**pyrH, Uridylate kinase in Bacteroides thetaiotaomicron**

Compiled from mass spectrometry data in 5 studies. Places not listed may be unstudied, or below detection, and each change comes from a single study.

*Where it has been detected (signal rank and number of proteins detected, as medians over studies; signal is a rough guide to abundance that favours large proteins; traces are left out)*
• cultured cells	rank 380 of 1900 (4 studies, 170 to 420)
• cultured cells (Bacteroides thetaiotaomicron with Agathobacter rectalis)	rank 450 of 2000 (1 study)

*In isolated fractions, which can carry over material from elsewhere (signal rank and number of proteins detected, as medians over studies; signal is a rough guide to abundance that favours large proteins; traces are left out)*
• cultured cells, membranes	rank 610 of 3200 (1 study)

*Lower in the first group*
• egg-white protein vs glucose as sole carbon source, in Bacteroides thetaiotaomicron VPI-5482 cultures in minimal medium: 2.3× (n=3)
• mucin vs glucose as sole carbon source, in Bacteroides thetaiotaomicron VPI-5482 cultures in minimal medium: 2× (n=3)
• soy protein vs glucose as sole carbon source, in Bacteroides thetaiotaomicron VPI-5482 cultures in minimal medium: 2.1× (n=3)
• BT1221 (G6PDH) deletion vs wild type, in whole cells of Bacteroides thetaiotaomicron VPI-5482: 1.8× (n=6)
• rokA (glucokinase) deletion vs wild type, in whole cells of Bacteroides thetaiotaomicron VPI-5482: 2.2× (n=5)